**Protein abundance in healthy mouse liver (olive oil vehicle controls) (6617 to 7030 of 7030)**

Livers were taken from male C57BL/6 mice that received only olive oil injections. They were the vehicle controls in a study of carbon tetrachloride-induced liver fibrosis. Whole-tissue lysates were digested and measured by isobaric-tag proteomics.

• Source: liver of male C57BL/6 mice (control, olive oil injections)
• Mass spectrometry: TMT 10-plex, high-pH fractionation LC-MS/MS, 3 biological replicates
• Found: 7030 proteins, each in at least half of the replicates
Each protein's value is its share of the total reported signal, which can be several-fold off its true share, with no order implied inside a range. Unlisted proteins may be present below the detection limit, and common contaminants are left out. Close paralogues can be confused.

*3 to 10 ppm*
Adiponectin receptor protein 2 (Adipor2); Angiogenic factor with G patch and FHA domains 1 (Aggf1); Transcription factor Gibbin (Ahdc1); Aryl hydrocarbon receptor (Ahr); LIM domain-containing protein ajuba (Ajuba); Angiopoietin-related protein 4 (Angptl4); Ankyrin repeat domain-containing protein 13A (Ankrd13a); Amyloid-beta A4 precursor protein-binding family A member 3 (Apba3); Aquaporin-9 (Aqp9); Rho GTPase-activating protein 15 (Arhgap15); Rho GTPase-activating protein 27 (Arhgap27); Rho GTPase-activating protein 31 (Arhgap31); AT-rich interactive domain-containing protein 5B (Arid5b); ADP-ribosylation factor-like protein 6 (Arl6); ADP-ribosylation factor-like protein 6-interacting protein 6 (Arl6ip6); Sarcoplasmic/endoplasmic reticulum calcium ATPase regulator ARLN (Arln).
ATP synthase F(1) complex subunit delta, mitochondrial (Atp5f1d); Ataxin-7 (Atxn7); Bcl2-associated agonist of cell death (Bad); BLOC-1-related complex subunit 8 (Borcs8); Protein BUD31 homolog (Bud31); Cell adhesion molecule 3 (Cadm3); Calmodulin-regulated spectrin-associated protein 1 (Camsap1); Calpain-15 (Capn15); Caspase recruitment domain-containing protein 19 (Card19); Caveolin-2 (Cav2); E3 SUMO-protein ligase CBX4 (Cbx4); Cerebral cavernous malformations protein 2 homolog (Ccm2); Cyclin-L1 (Ccnl1); Cdc42 effector protein 5 (Cdc42ep5); Centrosomal protein of 112 kDa (Cep112); Centrosome-associated protein CEP250 (Cep250).
Centrosomal protein of 68 kDa (Cep68); Complement factor D (Cfd); Cytosolic iron-sulfur assembly component 2B (Ciao2b); Calcium and integrin-binding protein 1 (Cib1); Coenzyme Q-binding protein COQ10 homolog B, mitochondrial (Coq10b); Cytochrome c oxidase assembly protein COX18, mitochondrial (Cox18); Cytochrome c oxidase subunit 7A1, mitochondrial (Cox7a1); Cytoplasmic polyadenylation element-binding protein 3 (Cpeb3); Copine-8 (Cpne8/Cpne5); CREB-regulated transcription coactivator 2 (Crtc2); Beta-crystallin B3 (Crybb3); Beta/gamma crystallin domain-containing protein 3 (Crybg3); m7GpppN-mRNA hydrolase (Dcp2); Probable ATP-dependent RNA helicase DHX34 (Dhx34); Putative ATP-dependent RNA helicase DHX57 (Dhx57); Disco-interacting protein 2 homolog A (Dip2a).
Dedicator of cytokinesis protein 11 (Dock11); Docking protein 1 (Dok1); Dolichol kinase (Dolk); Dual specificity tyrosine-phosphorylation-regulated kinase 2 (Dyrk2); BRCA2-interacting transcriptional repressor EMSY (Emsy); DNA repair endonuclease XPF (Ercc4); FERRY endosomal RAB5 effector complex subunit 3 (Ferry3); FYVE, RhoGEF and PH domain-containing protein 5 (Fgd5); Forkhead box protein O3 (Foxo3); GRB2-associated and regulator of MAPK protein (Garem1); Guanylate-binding protein 5 (Gbp5); Intron Large complex component GCFC2 (Gcfc2); Glutamine--fructose-6-phosphate aminotransferase [isomerizing] 2 (Gfpt2); Glycerol-3-phosphate acyltransferase 3 (Gpat3); G patch domain-containing protein 8 (Gpatch8); GPN-loop GTPase 2 (Gpn2).
GRAM domain-containing protein 2B (Gramd2b); Glutathione S-transferase A2 (Gsta2); Protein HEG homolog 1 (Heg1); Protein HIRA (Hira); BLOC-3 complex member HPS1 (Hps1); Interferon-activable protein 203 (Ifi203); Interferon-activable protein 205-A (Ifi205a); Intraflagellar transport protein 20 homolog (Ift20); Immunoglobulin superfamily member 5 (Igsf5); Junctional cadherin 5-associated protein (Jcad); BTB/POZ domain-containing adapter for CUL3-mediated RhoA degradation protein 3 (Kctd10); Vascular endothelial growth factor receptor 2 (Kdr); Kinesin-like protein KIF16B (Kif16b); Krueppel-like factor 3 (Klf3); Lysine-rich coiled-coil protein 1 (Krcc1); Protein KRI1 homolog (Kri1).
Purine nucleoside phosphorylase LACC1 (Lacc1); Laminin subunit alpha-1 (Lama1); Protein LBH (Lbh); Serine/threonine-protein kinase LMTK2 (Lmtk2); Leucine-rich repeat and calponin homology domain-containing protein 4 (Lrch4); Low-density lipoprotein receptor-related protein 1B (Lrp1b); Leucine-rich repeat neuronal protein 4 (Lrrn4); U6 snRNA-associated Sm-like protein LSm1 (Lsm1); U6 snRNA-associated Sm-like protein LSm6 (Lsm6); Leucine-zipper-like transcriptional regulator 1 (Lztr1); Transcription factor MafK (Mafk); Microtubule-associated protein 2 (Map2); Microspherule protein 1 (Mcrs1); Mediator of RNA polymerase II transcription subunit 24 (Med24); Mediator of RNA polymerase II transcription subunit 6 (Med6); E3 ubiquitin-protein ligase Midline-1 (Mid1).
Myeloid leukemia factor 2 (Mlf2); Matrix metalloproteinase-9 (Mmp9); Myosin-3 (Myh3); Myosin light chain kinase 2, skeletal/cardiac muscle (Mylk2); Unconventional myosin-Va (Myo5a); NEDD4-binding protein 1 (N4bp1); N-acylethanolamine-hydrolyzing acid amidase (Naaa); Baculoviral IAP repeat-containing protein 1b (Naip2/Naip1); Nuclear receptor coactivator 6 (Ncoa6); NEDD4 family-interacting protein 1 (Ndfip1); Nexilin (Nexn); Neugrin (Ngrn); NACHT, LRR and PYD domains-containing protein 6 (Nlrp6); Nucleoplasmin-3 (Npm3); Atrial natriuretic peptide receptor 3 (Npr3); Nuclear receptor subfamily 1 group D member 1 (Nr1d1).
Nuclear receptor subfamily 2 group C member 2 (Nr2c2); Non-structural maintenance of chromosomes element 3 homolog (Nsmce3); 28S rRNA (cytosine-C(5))-methyltransferase (Nsun5); ORM1-like protein 3 (Ormdl3); OTU domain-containing protein 5 (Otud5); Ig lambda-1 chain V region S178 (P01725); Putative monooxygenase p33MONOX (P33monox); Prolyl 3-hydroxylase 1 (P3h1); Peroxisomal N(1)-acetyl-spermine/spermidine oxidase (Paox); Polycomb group RING finger protein 6 (Pcgf6); Procollagen C-endopeptidase enhancer 1 (Pcolce); Proprotein convertase subtilisin/kexin type 9 (Pcsk9); Platelet-derived growth factor receptor alpha (Pdgfra); PDZ and LIM domain protein 4 (Pdlim4); PHD finger protein 11 (Phf11); PHD finger protein 6 (Phf6).
Phosphoethanolamine/phosphocholine phosphatase (Phospho1); Phosphatidylinositol 4-phosphate 5-kinase type-1 alpha (Pip5k1a); Pleckstrin homology domain-containing family A member 1 (Plekha1); Polyisoprenoid diphosphate/phosphate phosphohydrolase PLPP6 (Plpp6); Plexin domain-containing protein 2 (Plxdc2); DNA polymerase epsilon subunit 4 (Pole4); DNA-directed RNA polymerases I and III subunit RPAC2 (Polr1d); Serine/threonine-protein phosphatase 2A 56 kDa regulatory subunit beta isoform (Ppp2r5b); PRA1 family protein 2 (Praf2); Protein kinase C eta type (Prkch); Parathyroid hormone/parathyroid hormone-related peptide receptor (Pth1r); Tyrosine-protein phosphatase non-receptor type 4 (Ptpn4); Uncharacterized protein KIAA0930 homolog (Q3UE31); Bombesin receptor-activated protein C6orf89 homolog (Q99KU6); Rab9 effector protein with kelch motifs (Rabepk); Ras-related C3 botulinum toxin substrate 2 (Rac2).
Ras association domain-containing protein 7 (Rassf7); Retinoblastoma-associated protein (Rb1); Retinoblastoma-like protein 2 (Rbl2); Putative RNA-binding protein 15B (Rbm15b); RNA-binding protein 3 (Rbm3); RNA-binding protein 34 (Rbm34); Reversion-inducing cysteine-rich protein with Kazal motifs (Reck); Reticulophagy regulator 1 (Retreg1); Man(5)GlcNAc(2)-PP-dolichol translocation protein RFT1 (Rft1); Ral guanine nucleotide dissociation stimulator-like 2 (Rgl2); Guanine nucleotide exchange factor subunit RIC1 (Ric1); Ras and Rab interactor 2 (Rin2); Receptor-interacting serine/threonine-protein kinase 2 (Ripk2); E3 ubiquitin-protein ligase RNF34 (Rnf34); Roundabout homolog 2 (Robo2); Nuclear receptor ROR-gamma (Rorc).
Putative RNA polymerase II subunit B1 CTD phosphatase Rpap2 (Rpap2); Active regulator of SIRT1 (Rps19bp1); RWD domain-containing protein 4 (Rwdd4); Sacsin (Sacs); Protein Smaug homolog 2 (Samd4b); Secretory carrier-associated membrane protein 5 (Scamp5); Protein SDA1 homolog (Sdad1); Protein transport protein Sec61 subunit gamma (Sec61g); Semaphorin-4B (Sema4b); Vesicle transport protein SFT2C (Sft2d3); Shugoshin 2A (Sgo2a); Protein Shroom3 (Shroom3); Solute carrier family 15 member 3 (Slc15a3); Solute carrier family 35 member E1 (Slc35e1); Sodium/hydrogen exchanger 8 (Slc9a8); Mothers against decapentaplegic homolog 1 (Smad1).
Mothers against decapentaplegic homolog 3 (Smad3); Snurportin-1 (Snupn); Sorting nexin-18 (Snx18); Sorting nexin-21 (Snx21); Striated muscle-specific serine/threonine-protein kinase (Speg); Protein SPT2 homolog (Spty2d1); Proto-oncogene tyrosine-protein kinase Src (Src); SRC kinase signaling inhibitor 1 (Srcin1); Synaptotagmin-like protein 4 (Sytl4); Synaptotagmin-like protein 5 (Sytl5); Transcription initiation factor TFIID subunit 1 (Taf1); Transcription initiation factor TFIID subunit 12 (Taf12); Serine/threonine-protein kinase TAO2 (Taok2); TBC1 domain family member 10B (Tbc1d10b); T-box transcription factor TBX3 (Tbx3); Thromboxane A2 receptor (Tbxa2r).
Tectonin beta-propeller repeat-containing protein 1 (Tecpr1); Protein THEMIS2 (Themis2); TLC domain-containing protein 2 (Tlcd2); Transducin-like enhancer protein 1 (Tle1); Serine/threonine-protein kinase tousled-like 2 (Tlk2); Transmembrane protein 201 (Tmem201); Transmembrane protein 222 (Tmem222); Transmembrane protein 94 (Tmem94); Tropomodulin-4 (Tmod4); Transcription intermediary factor 1-alpha (Trim24); Tripartite motif-containing protein 72 (Trim72); E3 ubiquitin-protein ligase TTC3 (Ttc3); Alpha-tocopherol transfer protein-like (Ttpal); Ubiquitin-protein ligase E3B (Ube3b); Ubinuclein-1 (Ubn1); UBX domain-containing protein 2A (Ubxn2a).
Serine/threonine-protein kinase ULK2 (Ulk2); Ubiquitin carboxyl-terminal hydrolase 30 (Usp30); von Hippel-Lindau disease tumor suppressor (Vhl); Villin-like protein (Vill); Protein Wiz (Wiz); Serine/threonine-protein kinase WNK2 (Wnk2); Protein YIPF5 (Yipf5); Z-DNA-binding protein 1 (Zbp1); Zinc finger and BTB domain-containing protein 1 (Zbtb1); Zinc finger and BTB domain-containing protein 14 (Zbtb14); AN1-type zinc finger protein 6 (Zfand6); Zinc finger protein 592 (Znf592); Zinc finger protein 654 (Znf654); Outer kinetochore KNL1 complex subunit ZWINT (Zwint).

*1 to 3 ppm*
Adhesion G protein-coupled receptor G3 (Adgrg3); 1-acyl-sn-glycerol-3-phosphate acyltransferase delta (Agpat4); Activating molecule in BECN1-regulated autophagy protein 1 (Ambra1); Angiomotin (Amot); AP-3 complex subunit beta-2 (Ap3b2); C->U-editing enzyme APOBEC-1 (Apobec1); Rho guanine nucleotide exchange factor 10 (Arhgef10); Protein ARK2N (Ark2n); Cyclic AMP-dependent transcription factor ATF-6 alpha (Atf6); Protein Atg16l2 (Atg16l2); Cysteine protease ATG4D (Atg4d); 5-azacytidine-induced protein 2 (Azi2); Transcription regulator protein BACH1 (Bach1).
HMG box transcription factor BBX (Bbx); Bcl-2-like protein 11 (Bcl2l11); Bcl-2-related ovarian killer protein (Bok); Transcription factor IIIB 90 kDa subunit (Brf1); Membrane protein BRI3 (Bri3); Carbonic anhydrase 13 (Ca13); Chromobox protein homolog 6 (Cbx6); Monocyte differentiation antigen CD14 (Cd14); Chromodomain Y-like protein (Cdyl); Centromere protein C (Cenpc); Centrosomal protein of 131 kDa (Cep131); Beta-chimaerin (Chn2); Protein capicua homolog (Cic).
Dual specificity protein kinase CLK3 (Clk3); CKLF-like MARVEL transmembrane domain-containing protein 6 (Cmtm6); Cytochrome c oxidase subunit 6A1, mitochondrial (Cox6a1); Centrosomal P4.1-associated protein (Cpap); Death domain-containing protein CRADD (Cradd); Cartilage-associated protein (Crtap); CREB-regulated transcription coactivator 1 (Crtc1); Alpha-catulin (Ctnnal1); CUE domain-containing protein 1 (Cuedc1); Disheveled-associated activator of morphogenesis 2 (Daam2); Death-associated protein kinase 3 (Dapk3); Serine/threonine-protein kinase DCLK1 (Dclk1); Differentially expressed in FDCP 8 (Def8).
Disks large homolog 5 (Dlg5); Docking protein 2 (Dok2); Docking protein 3 (Dok3); Eukaryotic translation initiation factor 4E-binding protein 1 (Eif4ebp1); Endonuclease domain-containing 1 protein (Endod1); Glycerophosphocholine cholinephosphodiesterase ENPP6 (Enpp6); ETS domain-containing transcription factor ERF (Erf); Proteinase-activated receptor 1 (F2r); Protein FAM174C (Fam174c); FHF complex subunit HOOK-interacting protein 1B (Fhip1b); Filamin A-interacting protein 1-like (Filip1l); Choline/ethanolamine transporter FLVCR2 (Flvcr2); Folliculin-interacting protein 1 (Fnip1).
Glucose-6-phosphatase 3 (G6pc3); GTPase IMAP family member 8 (Gimap8); EKC/KEOPS complex subunit GON7 (Gon7); Protein Aster-C (Gramd1c); Growth factor receptor-bound protein 10 (Grb10); Gasdermin-E (Gsdme); Genetic suppressor element 1 (Gse1); HAUS augmin-like complex subunit 4 (Haus4); HIRA-interacting protein 3 (Hirip3); Transcription factor HIVEP2 (Hivep2); Heat shock protein beta-6 (Hspb6); Ig lambda-3 chain C region (Iglc3/Iglc2); Immunoglobulin-like domain-containing receptor 2 (Ildr2).
Interferon regulatory factor 9 (Irf9); Probable JmjC domain-containing histone demethylation protein 2C (Jmjd1c); KAT8 regulatory NSL complex subunit 3 (Kansl3); Katanin p60 ATPase-containing subunit A1 (Katna1); Lysine-specific histone demethylase 1B (Kdm1b); Kinesin-like protein KIFC3 (Kifc3); Kinesin light chain 3 (Klc3); Lethal(3)malignant brain tumor-like protein 3 (L3mbtl3); LIM domain kinase 2 (Limk2); Leucine-rich melanocyte differentiation-associated protein (Lrmda); Leucine-rich repeat-containing protein 25 (Lrrc25); U7 snRNA-associated Sm-like protein LSm10 (Lsm10); U6 snRNA-associated Sm-like protein LSm5 (Lsm5).
LysM and putative peptidoglycan-binding domain-containing protein 1 (Lysmd1); MAP kinase-activating death domain protein (Madd); Protein MAL2 (Mal2); Mitogen-activated protein kinase kinase kinase 3 (Map3k3); MAP kinase-activated protein kinase 5 (Mapkapk5); MARVEL domain-containing protein 2 (Marveld2); MTOR-associated protein MEAK7 (Meak7); Multimerin-1 (Mmrn1); Microtubule cross-linking factor 2 (Mtcl2); NEDD4-binding protein 2-like 1 (N4bp2l1); Ninjurin-1 (Ninj1); Nucleolar complex protein 4 homolog (Noc4l); Neurogenic locus notch homolog protein 1 (Notch1).
Nuclear exosome regulator NRDE2 (Nrde2); Nuclear respiratory factor 1 (Nrf1); Endonuclease III-like protein 1 (Nthl1); Outer dense fiber protein 2 (Odf2); Osteopetrosis-associated transmembrane protein 1 (Ostm1); OTU domain-containing protein 3 (Otud3); Prolyl 4-hydroxylase subunit alpha-2 (P4ha2); Retinal rod rhodopsin-sensitive cGMP 3',5'-cyclic phosphodiesterase subunit delta (Pde6d); N-acetylmuramoyl-L-alanine amidase (Pglyrp2); E3 SUMO-protein ligase PIAS2 (Pias2); Paired immunoglobulin-like receptor B (Pirb); E3 ubiquitin-protein ligase Praja-2 (Pja2); Pleckstrin homology domain-containing family H member 1 (Plekhh1).
Pleckstrin homology domain-containing family M member 2 (Plekhm2); DNA polymerase alpha catalytic subunit (Pola1); Protein phosphatase 1 regulatory subunit 14B (Ppp1r14b); Serine/threonine-protein phosphatase 4 regulatory subunit 4 (Ppp4r4); UPF0488 protein C8orf33 homolog (Q3U6N9); RNA guanine-N7 methyltransferase activating subunit (Ramac); Ras association domain-containing protein 6 (Rassf6); Rhomboid domain-containing protein 3 (Rhbdd3); Ribosomal RNA processing protein 36 homolog (Rrp36); Ribitol-5-phosphate xylosyltransferase 1 (Rxylt1); Sphingosine 1-phosphate receptor 2 (S1pr2); SAYSvFN domain-containing protein 1 (Saysd1); Scavenger receptor class F member 1 (Scarf1).
Thyroxine-binding globulin (Serpina7); Sestrin-3 (Sesn3); Solute carrier family 2, facilitated glucose transporter member 3 (Slc2a3); Large neutral amino acids transporter small subunit 4 (Slc43a2); SWI/SNF-related matrix-associated actin-dependent regulator of chromatin subfamily A containing DEAD/H box 1 (Smarcad1); Nonsense-mediated mRNA decay factor SMG9 (Smg9); Small integral membrane protein 1 (Smim1); Transcription factor SOX-13 (Sox13); Kinetochore protein Spc24 (Spc24); Serum response factor (Srf); Microtubule nucleation factor SSNA1 (Ssna1); STE20-related kinase adapter protein beta (Stradb); Synaptopodin-2 (Synpo2).
KICSTOR complex protein SZT2 (Szt2); TGF-beta-activated kinase 1 and MAP3K7-binding protein 2 (Tab2); Transcription initiation factor TFIID subunit 11 (Taf11); Transcription initiation factor TFIID subunit 3 (Taf3); Protein TANC1 (Tanc1); Tax1-binding protein 3 (Tax1bp3); Mitochondrial import inner membrane translocase subunit Tim17-A (Timm17a); Transmembrane protein 134 (Tmem134); Transmembrane protein 143 (Tmem143); Endosomal/lysosomal proton channel TMEM175 (Tmem175); Transmembrane protein 176B (Tmem176b); Activated CDC42 kinase 1 (Tnk2); Troponin I, slow skeletal muscle (Tnni1).
Trinucleotide repeat-containing gene 6A protein (Tnrc6a); Trinucleotide repeat-containing gene 6C protein (Tnrc6c); E3 ubiquitin-protein ligase Topors (Topors); Tetraspanin-7 (Tspan7); Transcription termination factor 1 (Ttf1); Protein tweety homolog 3 (Ttyh3); Tumor suppressor candidate gene 1 protein homolog (Tusc1); TYRO protein tyrosine kinase-binding protein (Tyrobp); tRNA wybutosine-synthesizing protein 3 homolog (Tyw3); UbiA prenyltransferase domain-containing protein 1 (Ubiad1); UBX domain-containing protein 2B (Ubxn2b); Protein unc-13 homolog D (Unc13d); Ubiquitin carboxyl-terminal hydrolase 53 (Usp53).
WD repeat-containing protein 70 (Wdr70); WAS/WASL-interacting protein family member 1 (Wipf1); XIAP-associated factor 1 (Xaf1); Zinc finger CCHC domain-containing protein 17 (Zcchc17); Zinc finger protein ZFPM2 (Zfpm2); Zinc finger MYM-type protein 2 (Zmym2); Zinc finger protein 106 (Znf106); Zinc finger protein 513 (Znf513).

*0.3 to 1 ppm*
Actin-related protein 5 (Actr5); Rho GTPase-activating protein 32 (Arhgap32); Caspase recruitment domain-containing protein 10 (Card10); Coiled-coil domain-containing protein 102A (Ccdc102a); Coiled-coil domain-containing protein 88B (Ccdc88b); Calicin (Ccin); CREB-regulated transcription coactivator 3 (Crtc3); Cytoplasmic FMR1-interacting protein 2 (Cyfip2); Dystrobrevin alpha (Dtna); Eukaryotic translation initiation factor 4E-binding protein 2 (Eif4ebp2); Transcription factor ETV6 (Etv6); Protein FAM193A (Fam193a); Tyrosine-protein kinase Fes/Fps (Fes); Protein Aster-B (Gramd1b); Leucine rich adaptor protein 1-like (Lurap1l); Mitochondrial assembly of ribosomal large subunit protein 1 (Malsu1); Mediator of RNA polymerase II transcription subunit 7 (Med7); Death domain-containing membrane protein NRADD (Nradd); Phosphoprotein associated with glycosphingolipid-enriched microdomains 1 (Pag1); Chronophin (Pdxp); Ribonuclease H2 subunit C (Rnaseh2c); Arginine/serine-rich protein 1 (Rsrp1); Sorting nexin-24 (Snx24).
Troponin T, slow skeletal muscle (Tnnt1); Zinc finger CCHC domain-containing protein 7 (Zcchc7); mRNA decay activator protein ZFP36 (Zfp36).

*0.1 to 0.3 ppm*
Protein CASC3 (Casc3); Nucleotide sugar transporter SLC35D2 (Slc35d2).